Apoptosis inducing factor mitochondria associated 1 (AIFM1), Chlorocebus sabaeus

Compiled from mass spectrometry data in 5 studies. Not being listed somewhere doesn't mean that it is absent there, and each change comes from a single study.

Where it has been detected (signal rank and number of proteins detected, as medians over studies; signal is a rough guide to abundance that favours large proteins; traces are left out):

- Vero E6 cells (Chlorocebus sabaeus with Severe acute respiratory syndrome coronavirus 2) [no. 440 of 4300 (4 studies, 140 to 700)]
- Vero E6 cells [no. 660 of 5100 (2 studies, 560 to 770)]
- COS-7 cells [no. 960 of 7900 (1 study)]